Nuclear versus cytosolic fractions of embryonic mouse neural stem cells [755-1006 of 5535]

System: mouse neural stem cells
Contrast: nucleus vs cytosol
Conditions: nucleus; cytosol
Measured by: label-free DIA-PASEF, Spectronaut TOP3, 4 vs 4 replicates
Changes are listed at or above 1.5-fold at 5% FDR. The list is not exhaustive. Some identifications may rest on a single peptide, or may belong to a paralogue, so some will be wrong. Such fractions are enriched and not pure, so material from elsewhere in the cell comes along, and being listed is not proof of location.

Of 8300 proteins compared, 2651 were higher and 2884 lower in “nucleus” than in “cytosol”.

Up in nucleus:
Rbm15 (RNA-binding protein 15) [Q0VBL3]  10×, 4/4 agree
Sugp1 (SURP and G-patch domain-containing protein 1) [Q8CH02]  10×, 4/4 agree
Wdr75 (WD repeat-containing protein 75) [Q3U821]  10×, 4/4 agree
Zmym4 (Zinc finger MYM-type protein 4) [A2A791]  9.9×, 4/4 agree
Ing3 (Inhibitor of growth protein 3) [Q8VEK6]  9.8×, 4/4 agree
Tmem109 (Voltage-gated monoatomic cation channel TMEM109) [Q3UBX0]  9.8×, 4/4 agree
Shprh (E3 ubiquitin-protein ligase SHPRH) [Q7TPQ3]  9.8×, 4/4 agree
Rbmx (RNA-binding motif protein, X chromosome) [Q9WV02]  9.8×, 4/4 agree
Actr6 (Actin-related protein 6) [Q9D864]  9.8×, 4/4 agree
Zmynd11 (Zinc finger MYND domain-containing protein 11) [Q8R5C8]  9.7×, 4/4 agree
Fam241a (Uncharacterized protein FAM241A) [Q9CZL2]  9.7×, 3/3 agree
Dido1 (Death-inducer obliterator 1) [Q8C9B9]  9.6×, 4/4 agree
Ncbp3 (Nuclear cap-binding protein subunit 3) [Q8BZR9]  9.6×, 4/4 agree
Mpg (DNA-3-methyladenine glycosylase) [Q04841]  9.6×, 4/4 agree
Zkscan3 (Zinc finger protein with KRAB and SCAN domains 3) [Q91VW9]  9.6×, 4/4 agree
Nup58 (Nucleoporin p58/p45) [Q8R332]  9.6×, 4/4 agree
Hmg20a (High mobility group protein 20A) [Q9DC33]  9.5×, 4/4 agree
Nr2f2 (COUP transcription factor 2) [P43135]  9.5×, 4/4 agree
Smc1a (Structural maintenance of chromosomes protein 1A) [Q9CU62]  9.5×, 4/4 agree
Kat5 (Histone acetyltransferase KAT5) [Q8CHK4]  9.5×, 4/4 agree
Tox4 (TOX high mobility group box family member 4) [Q8BU11]  9.4×, 4/4 agree
Sec61a1 (Protein transport protein Sec61 subunit alpha isoform 1) [P61620]  9.3×, 4/4 agree
H1-5 (Histone H1.5) [P43276]  9.3×, 4/4 agree
Rpn2 (Dolichyl-diphosphooligosaccharide--protein glycosyltransferase subunit 2) [Q9DBG6]  9.2×, 4/4 agree
Znf592 (Zinc finger protein 592) [Q8BHZ4]  9.2×, 4/4 agree
Ylpm1 (YLP motif-containing protein 1) [Q9R0I7]  9.2×, 4/4 agree
Hnrnpm (Heterogeneous nuclear ribonucleoprotein M) [Q9D0E1]  9.2×, 4/4 agree
Kmt2a (Histone-lysine N-methyltransferase 2A) [P55200]  9.2×, 4/4 agree
Yy1 (Transcriptional repressor protein YY1) [Q00899]  9.2×, 4/4 agree
Tmcc2 (Transmembrane and coiled-coil domains protein 2) [Q80W04]  9.2×, 3/3 agree
Stt3b (Dolichyl-diphosphooligosaccharide--protein glycosyltransferase subunit STT3B) [Q3TDQ1]  9.1×, 4/4 agree
Ddost (Dolichyl-diphosphooligosaccharide--protein glycosyltransferase 48 kDa subunit) [O54734]  9.1×, 4/4 agree
Ddx51 (ATP-dependent RNA helicase DDX51) [Q6P9R1]  9.1×, 4/4 agree
Satb2 (DNA-binding protein SATB2) [Q8VI24]  9.1×, 4/4 agree
Hdgfl3 (Hepatoma-derived growth factor-related protein 3) [Q9JMG7]  9.1×, 4/4 agree
Alg1 (Chitobiosyldiphosphodolichol beta-mannosyltransferase) [Q921Q3]  9.1×, 3/3 agree
Msl3 (MSL complex subunit 3) [Q9WVG9]  9×, 4/4 agree
Plxna1 (Plexin-A1) [P70206]  9×, 4/4 agree
Zmym3 (Zinc finger MYM-type protein 3) [Q9JLM4]  9×, 4/4 agree
Ppp1r10 (Serine/threonine-protein phosphatase 1 regulatory subunit 10) [Q80W00]  9×, 4/4 agree
Pum3 (Pumilio homolog 3) [Q8BKS9]  9×, 4/4 agree
Bri3bp (BRI3-binding protein) [Q8BXV2]  9×, 4/4 agree
Guf1 (Translation factor Guf1, mitochondrial) [Q8C3X4]  9×, 4/4 agree
Rad18 (E3 ubiquitin-protein ligase RAD18) [Q9QXK2]  9×, 4/4 agree
Prpf18 (Pre-mRNA-splicing factor 18) [Q8BM39]  9×, 4/4 agree
Brpf1 (Peregrin) [B2RRD7]  9×, 4/4 agree
Nr2c2 (Nuclear receptor subfamily 2 group C member 2) [P49117]  9×, 4/4 agree
Rbm10 (RNA-binding protein 10) [Q99KG3]  9×, 4/4 agree
Usp48 (Ubiquitin carboxyl-terminal hydrolase 48) [Q3V0C5]  8.9×, 4/4 agree
Trrap (Transformation/transcription domain-associated protein) [Q80YV3]  8.9×, 4/4 agree
Kif20a (Kinesin-like protein KIF20A) [P97329]  8.9×, 4/4 agree
Zmym2 (Zinc finger MYM-type protein 2) [Q9CU65]  8.9×, 4/4 agree
Tmem258 (Dolichyl-diphosphooligosaccharide--protein glycosyltransferase subunit TMEM258) [P61166]  8.9×, 4/4 agree
Gle1 (mRNA export factor GLE1) [Q8R322]  8.8×, 4/4 agree
G6pc3 (Glucose-6-phosphatase 3) [Q6NSQ9]  8.8×, 4/4 agree
Sin3a (Paired amphipathic helix protein Sin3a) [Q60520]  8.7×, 4/4 agree
Wdr33 (pre-mRNA 3' end processing protein WDR33) [Q8K4P0]  8.7×, 4/4 agree
Glyr1 (Cytokine-like nuclear factor N-PAC) [Q922P9]  8.6×, 4/4 agree
H1-1 (Histone H1.1) [P43275]  8.6×, 4/4 agree
Rbmxl1 (RNA binding motif protein, X-linked-like-1) [Q91VM5]  8.6×, 4/4 agree
Suz12 (Polycomb protein Suz12) [Q80U70]  8.6×, 4/4 agree
Chd5 (Chromodomain-helicase-DNA-binding protein 5) [A2A8L1]  8.6×, 4/4 agree
Zbed4 (Zinc finger BED domain-containing protein 4) [Q80WQ9]  8.5×, 4/4 agree
Arid3a (AT-rich interactive domain-containing protein 3A) [Q62431]  8.5×, 4/4 agree
Ank1 (Ankyrin-1) [Q02357]  8.5×, 4/4 agree
Sptb (Spectrin beta chain, erythrocytic) [P15508]  8.5×, 4/4 agree
Cbx5 (Chromobox protein homolog 5) [Q61686]  8.5×, 4/4 agree
Galt (Galactose-1-phosphate uridylyltransferase) [Q03249]  8.4×, 2/2 agree
Syne2 (Nesprin-2) [Q6ZWQ0]  8.4×, 4/4 agree
Bcor (BCL-6 corepressor) [Q8CGN4]  8.4×, 4/4 agree
Prdm4 (PR domain zinc finger protein 4) [Q80V63]  8.4×, 4/4 agree
Cmas (N-acylneuraminate cytidylyltransferase) [Q99KK2]  8.3×, 4/4 agree
Paxip1 (PAX-interacting protein 1) [Q6NZQ4]  8.3×, 4/4 agree
Mtdh (Protein LYRIC) [Q80WJ7]  8.3×, 4/4 agree
Kdm1b (Lysine-specific histone demethylase 1B) [Q8CIG3]  8.3×, 4/4 agree
Pwp2 (Periodic tryptophan protein 2 homolog) [Q8BU03]  8.3×, 4/4 agree
Terf2ip (Telomeric repeat-binding factor 2-interacting protein 1) [Q91VL8]  8.3×, 4/4 agree
Cdca2 (Cell division cycle-associated protein 2) [Q14B71]  8.3×, 4/4 agree
Znf740 (Zinc finger protein 740) [Q6NZQ6]  8.2×, 4/4 agree
Sltm (SAFB-like transcription modulator) [Q8CH25]  8.2×, 4/4 agree
L3mbtl3 (Lethal(3)malignant brain tumor-like protein 3) [Q8BLB7]  8.2×, 4/4 agree
Matr3 (Matrin-3) [Q8K310]  8.2×, 4/4 agree
Tasor2 (Protein TASOR 2) [Q5DTT3]  8.1×, 4/4 agree
Nup155 (Nuclear pore complex protein Nup155) [Q99P88]  8.1×, 4/4 agree
Vrk3 (Serine/threonine-protein kinase VRK3) [Q8K3G5]  8.1×, 4/4 agree
Bcl7a (B-cell CLL/lymphoma 7 protein family member A) [Q9CXE2]  8.1×, 4/4 agree
Utp20 (Small subunit processome component 20 homolog) [Q5XG71]  8.1×, 4/4 agree
Dkc1 (H/ACA ribonucleoprotein complex subunit DKC1) [Q9ESX5]  8×, 4/4 agree
Dnajc1 (DnaJ homolog subfamily C member 1) [Q61712]  8×, 4/4 agree
Tasor (Protein TASOR) [Q69ZR9]  8×, 4/4 agree
Gramd4 (GRAM domain-containing protein 4) [Q8CB44]  8×, 4/4 agree
Znf652 (Zinc finger protein 652) [Q5DU09]  8×, 4/4 agree
Tcerg1 (Transcription elongation regulator 1) [Q8CGF7]  8×, 4/4 agree
H1-2 (Histone H1.2) [P15864]  8×, 4/4 agree
Snx13 (Sorting nexin-13) [Q6PHS6]  8×, 3/3 agree
Usp42 (Ubiquitin carboxyl-terminal hydrolase 42) [B2RQC2]  7.9×, 4/4 agree
Cacna1s (Voltage-dependent L-type calcium channel subunit alpha-1S) [Q02789]  7.9×, 4/4 agree
Znf143 (Zinc finger protein 143) [O70230]  7.9×, 4/4 agree
Tardbp (TAR DNA-binding protein 43) [Q921F2]  7.9×, 4/4 agree
Bard1 (BRCA1-associated RING domain protein 1) [O70445]  7.8×, 4/4 agree
Virma (Protein virilizer homolog) [A2AIV2]  7.8×, 4/4 agree
Emc7 (Endoplasmic reticulum membrane protein complex subunit 7) [Q9EP72]  7.8×, 4/4 agree
Bhlhe22 (Class E basic helix-loop-helix protein 22) [Q8C6A8]  7.8×, 4/4 agree

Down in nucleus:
Sord (Sorbitol dehydrogenase) [Q64442]  14×, 3/3 agree
Abraxas2 (BRISC complex subunit Abraxas 2) [Q3TCJ1]  14×, 4/4 agree
Npepps (Puromycin-sensitive aminopeptidase) [Q11011]  14×, 4/4 agree
Cdc34 (Ubiquitin-conjugating enzyme E2 R1) [Q8CFI2]  14×, 4/4 agree
Glod4 (Glyoxalase domain-containing protein 4) [Q9CPV4]  14×, 4/4 agree
Txnl1 (Thioredoxin-like protein 1) [Q8CDN6]  14×, 4/4 agree
Akr1e2 (1,5-anhydro-D-fructose reductase) [Q9DCT1]  14×, 4/4 agree
Ankfy1 (Rabankyrin-5) [Q810B6]  14×, 4/4 agree
Uchl3 (Ubiquitin carboxyl-terminal hydrolase isozyme L3) [Q9JKB1]  14×, 4/4 agree
Ckm (Creatine kinase M-type) [P07310]  14×, 3/3 agree
Pmvk (Phosphomevalonate kinase) [Q9D1G2]  14×, 4/4 agree
Tpmt (Thiopurine S-methyltransferase) [O55060]  14×, 4/4 agree
Impdh2 (Inosine-5'-monophosphate dehydrogenase 2) [P24547]  13×, 4/4 agree
Adat2 (tRNA-specific adenosine deaminase 2) [Q6P6J0]  13×, 2/2 agree
Sod1 (Superoxide dismutase [Cu-Zn]) [P08228]  13×, 4/4 agree
Aldoa (Fructose-bisphosphate aldolase A) [P05064]  13×, 4/4 agree
Prorsd1 (Prolyl-tRNA synthetase associated domain-containing protein 1) [Q9D820]  13×, 2/2 agree
Nme1 (Nucleoside diphosphate kinase A) [P15532]  13×, 4/4 agree
Psmg1 (Proteasome assembly chaperone 1) [Q9JK23]  13×, 4/4 agree
Ckb (Creatine kinase B-type) [Q04447]  13×, 4/4 agree
Txndc17 (Thioredoxin domain-containing protein 17) [Q9CQM5]  13×, 3/3 agree
Gyg1 (Glycogenin-1) [Q9R062]  13×, 4/4 agree
Ldha (L-lactate dehydrogenase A chain) [P06151]  13×, 4/4 agree
Pgk1 (Phosphoglycerate kinase 1) [P09411]  13×, 4/4 agree
Mri1 (Methylthioribose-1-phosphate isomerase) [Q9CQT1]  13×, 4/4 agree
Fnta (Protein farnesyltransferase/geranylgeranyltransferase type-1 subunit alpha) [Q61239]  13×, 4/4 agree
Thtpa (Thiamine-triphosphatase) [Q8JZL3]  13×, 2/2 agree
Gnpnat1 (Glucosamine 6-phosphate N-acetyltransferase) [Q9JK38]  13×, 4/4 agree
Adrm1 (Proteasomal ubiquitin receptor ADRM1) [Q9JKV1]  13×, 4/4 agree
Ppp6c (Serine/threonine-protein phosphatase 6 catalytic subunit) [Q9CQR6]  13×, 4/4 agree
Sgta (Small glutamine-rich tetratricopeptide repeat-containing protein alpha) [Q8BJU0]  13×, 4/4 agree
Pfdn2 (Prefoldin subunit 2) [O70591]  13×, 4/4 agree
Cotl1 (Coactosin-like protein) [Q9CQI6]  13×, 4/4 agree
Ppp4r2 (Serine/threonine-protein phosphatase 4 regulatory subunit 2) [Q0VGB7]  13×, 4/4 agree
Rps6ka3 (Ribosomal protein S6 kinase alpha-3) [P18654]  13×, 4/4 agree
Qdpr (Dihydropteridine reductase) [Q8BVI4]  13×, 4/4 agree
Pfdn6 (Prefoldin subunit 6) [Q03958]  13×, 4/4 agree
Armt1 (Damage-control phosphatase ARMT1) [A6H630]  13×, 2/2 agree
Hat1 (Histone acetyltransferase type B catalytic subunit) [Q8BY71]  13×, 4/4 agree
Tsn (Translin) [Q62348]  13×, 4/4 agree
Adprs (ADP-ribosylhydrolase ARH3) [Q8CG72]  13×, 4/4 agree
Pctp (Phosphatidylcholine transfer protein) [P53808]  13×, 3/3 agree
Urod (Uroporphyrinogen decarboxylase) [P70697]  13×, 4/4 agree
Dalrd3 (DALR anticodon-binding domain-containing protein 3) [Q6PJN8]  13×, 2/2 agree
Cpne1 (Copine-1) [Q8C166]  13×, 4/4 agree
Cand2 (Cullin-associated NEDD8-dissociated protein 2) [Q6ZQ73]  12×, 4/4 agree
Uba1 (Ubiquitin-like modifier-activating enzyme 1) [Q02053]  12×, 4/4 agree
Cfap418 (Cilia- and flagella-associated protein 418) [Q3UJP5]  12×, 2/2 agree
Saal1 (Protein SAAL1) [Q9D2C2]  12×, 4/4 agree
G6pdx (Glucose-6-phosphate 1-dehydrogenase X) [Q00612]  12×, 4/4 agree
Memo1 (Protein MEMO1) [Q91VH6]  12×, 4/4 agree
Tyms (Thymidylate synthase) [P07607]  12×, 4/4 agree
Ppm1b (Protein phosphatase 1B) [P36993]  12×, 4/4 agree
Dcaf11 (DDB1- and CUL4-associated factor 11) [Q91VU6]  12×, 3/3 agree
Lage3 (EKC/KEOPS complex subunit Lage3) [Q9CR70]  12×, 4/4 agree
Mettl26 (Methyltransferase-like 26) [Q9DCS2]  12×, 3/3 agree
Papss1 (Bifunctional 3'-phosphoadenosine 5'-phosphosulfate synthase 1) [Q60967]  12×, 4/4 agree
Psmb5 (Proteasome subunit beta type-5) [O55234]  12×, 4/4 agree
Ppm1g (Protein phosphatase 1G) [Q61074]  12×, 4/4 agree
Mapk1ip1l (MAPK-interacting and spindle-stabilizing protein-like) [Q8BH93]  12×, 3/3 agree
Eif5a (Eukaryotic translation initiation factor 5A-1) [P63242]  12×, 4/4 agree
Lzic (Protein LZIC) [Q8K3C3]  12×, 4/4 agree
Ark2n (Protein ARK2N) [Q8BH50]  12×, 4/4 agree
Dbnl (Drebrin-like protein) [Q62418]  12×, 4/4 agree
Pycr3 (Pyrroline-5-carboxylate reductase 3) [Q9DCC4]  12×, 4/4 agree
Anp32b (Acidic leucine-rich nuclear phosphoprotein 32 family member B) [Q9EST5]  12×, 4/4 agree
Psma3 (Proteasome subunit alpha type-3) [O70435]  12×, 4/4 agree
Usp47 (Ubiquitin carboxyl-terminal hydrolase 47) [Q8BY87]  12×, 4/4 agree
Pkm (Pyruvate kinase PKM) [P52480]  12×, 4/4 agree
Prdx2 (Peroxiredoxin-2) [Q61171]  12×, 4/4 agree
Usp14 (Ubiquitin carboxyl-terminal hydrolase 14) [Q9JMA1]  12×, 4/4 agree
Nek9 (Serine/threonine-protein kinase Nek9) [Q8K1R7]  12×, 4/4 agree
Eno1 (Alpha-enolase) [P17182]  12×, 4/4 agree
Dera (Deoxyribose-phosphate aldolase) [Q91YP3]  12×, 2/2 agree
Pus1 (Pseudouridylate synthase 1 homolog) [Q9WU56]  12×, 4/4 agree
Atg4b (Cysteine protease ATG4B) [Q8BGE6]  12×, 4/4 agree
Wdr77 (Methylosome protein WDR77) [Q99J09]  12×, 4/4 agree
Arl2bp (ADP-ribosylation factor-like protein 2-binding protein) [Q9D385]  12×, 4/4 agree
Huwe1 (E3 ubiquitin-protein ligase HUWE1) [Q7TMY8]  12×, 4/4 agree
Grhpr (Glyoxylate reductase/hydroxypyruvate reductase) [Q91Z53]  12×, 4/4 agree
Ogfr (Opioid growth factor receptor) [Q99PG2]  12×, 4/4 agree
Zfand5 (AN1-type zinc finger protein 5) [O88878]  12×, 3/3 agree
Ankrd44 (Serine/threonine-protein phosphatase 6 regulatory ankyrin repeat subunit B) [B2RXR6]  12×, 2/2 agree
Asns (Asparagine synthetase [glutamine-hydrolyzing]) [Q61024]  12×, 4/4 agree
Abitram (Protein Abitram) [Q80ZQ9]  11×, 4/4 agree
Dnpep (Aspartyl aminopeptidase) [Q9Z2W0]  11×, 4/4 agree
Natd1 (Protein NATD1) [Q9DBW3]  11×, 2/2 agree
Nubp1 (Cytosolic Fe-S cluster assembly factor NUBP1) [Q9R060]  11×, 4/4 agree
Prmt5 (Protein arginine N-methyltransferase 5) [Q8CIG8]  11×, 4/4 agree
Gars1 (Glycine--tRNA ligase) [Q9CZD3]  11×, 4/4 agree
Ppid (Peptidyl-prolyl cis-trans isomerase D) [Q9CR16]  11×, 4/4 agree
Tnip1 (TNFAIP3-interacting protein 1) [Q9WUU8]  11×, 3/3 agree
Arih2 (E3 ubiquitin-protein ligase ARIH2) [Q9Z1K6]  11×, 3/3 agree
Hikeshi (Protein Hikeshi) [Q9DD02]  11×, 3/3 agree
Thumpd3 (tRNA (guanine(6)-N(2))-methyltransferase THUMP3) [P97770]  11×, 4/4 agree
Rwdd1 (RWD domain-containing protein 1) [Q9CQK7]  11×, 4/4 agree
Pgm2 (Phosphopentomutase) [Q7TSV4]  11×, 4/4 agree
Abracl (Costars family protein ABRACL) [Q4KML4]  11×, 4/4 agree
Alad (Delta-aminolevulinic acid dehydratase) [P10518]  11×, 4/4 agree
Samhd1 (Deoxynucleoside triphosphate triphosphohydrolase SAMHD1) [Q60710]  11×, 4/4 agree
Faim (Fas apoptotic inhibitory molecule 1) [Q9WUD8]  11×, 4/4 agree
Ranbp1 (Ran-specific GTPase-activating protein) [P34022]  11×, 4/4 agree
Ndrg2 (Protein NDRG2) [Q9QYG0]  11×, 2/2 agree
Psmg2 (Proteasome assembly chaperone 2) [Q9EST4]  11×, 4/4 agree

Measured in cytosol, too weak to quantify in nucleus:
Idnk (Probable gluconokinase) [Q8R0J8]  4/4 replicates
Kiaa0513 (Uncharacterized protein KIAA0513) [Q8R0A7]  4/4 replicates
Camk1d (Calcium/calmodulin-dependent protein kinase type 1D) [Q8BW96]  4/4 replicates
Fbxo31 (F-box only protein 31) [Q3TQF0]  4/4 replicates
Ptpdc1 (Protein tyrosine phosphatase domain-containing protein 1) [Q6NZK8]  4/4 replicates
Hnmt (Histamine N-methyltransferase) [Q91VF2]  4/4 replicates
Cdk20 (Cyclin-dependent kinase 20) [Q9JHU3]  4/4 replicates
Dcaf17 (DDB1- and CUL4-associated factor 17) [Q3TUL7]  4/4 replicates
Fam53b (Protein FAM53B) [Q8BGR5]  4/4 replicates
B3gntl1 (Queuosine-tRNA galactosyltransferase) [Q3U129]  4/4 replicates
Ccdc120 (Coiled-coil domain-containing protein 120) [A2AEV7]  4/4 replicates
Vav3 (Guanine nucleotide exchange factor VAV3) [Q9R0C8]  4/4 replicates
Tceal9 (Transcription elongation factor A protein-like 9) [Q9DD24]  4/4 replicates
Trpt1 (tRNA 2'-phosphotransferase 1) [Q8K3A2]  4/4 replicates
Mknk2 (MAP kinase-interacting serine/threonine-protein kinase 2) [Q8CDB0]  4/4 replicates
Nudt18 (8-oxo-dGDP phosphatase NUDT18) [Q3U2V3]  4/4 replicates
Fbxl12 (F-box/LRR-repeat protein 12) [Q9EPX5]  4/4 replicates
Sgip1 (SH3-containing GRB2-like protein 3-interacting protein 1) [Q8VD37]  4/4 replicates
Q3UPC7 (Uncharacterized protein KIAA0825 homolog)  4/4 replicates
Glt1d1 (Glycosyltransferase 1 domain-containing protein 1) [A4FUP9]  4/4 replicates
Emilin2 (EMILIN-2) [Q8K482]  4/4 replicates
Ppp1r14c (Protein phosphatase 1 regulatory subunit 14C) [Q8R4S0]  4/4 replicates
Rpl32-ps (Putative large ribosomal subunit protein eL32') [P17932]  4/4 replicates
Spon1 (Spondin-1) [Q8VCC9]  4/4 replicates
Fam13b (Protein FAM13B) [Q8K2H3]  4/4 replicates
Mdm2 (E3 ubiquitin-protein ligase Mdm2) [P23804]  4/4 replicates
Trim68 (E3 ubiquitin-protein ligase TRIM68) [Q8K243]  4/4 replicates
Rasgef1b (Ras-GEF domain-containing family member 1B) [Q8JZL7]  4/4 replicates
Fam117a (Protein FAM117A) [Q7TNF9]  4/4 replicates
Trim67 (Tripartite motif-containing protein 67) [Q505D9]  4/4 replicates
Fam53c (Protein FAM53C) [Q8BXQ8]  4/4 replicates
Doc2a (Double C2-like domain-containing protein alpha) [Q7TNF0]  4/4 replicates
Nol3 (Nucleolar protein 3) [Q9D1X0]  4/4 replicates
Otud7a (OTU domain-containing protein 7A) [Q8R554]  4/4 replicates
Micall1 (MICAL-like protein 1) [Q8BGT6]  4/4 replicates
Lpin1 (Phosphatidate phosphatase LPIN1) [Q91ZP3]  4/4 replicates
Pm20d2 (Xaa-Arg dipeptidase) [A3KG59]  4/4 replicates
Fbxw4 (F-box/WD repeat-containing protein 4) [Q9JMJ2]  4/4 replicates
Mt3 (Metallothionein-3) [P28184]  4/4 replicates
Gucy1a1 (Guanylate cyclase soluble subunit alpha-1) [Q9ERL9]  4/4 replicates
Matk (Megakaryocyte-associated tyrosine-protein kinase) [P41242]  4/4 replicates
Mt2 (Metallothionein-2) [P02798]  4/4 replicates
Fsip1 (Fibrous sheath-interacting protein 1) [Q9D3V5]  4/4 replicates
Znf366 (Zinc finger protein 366) [Q6NS86]  4/4 replicates
Crybb1 (Beta-crystallin B1) [Q9WVJ5]  4/4 replicates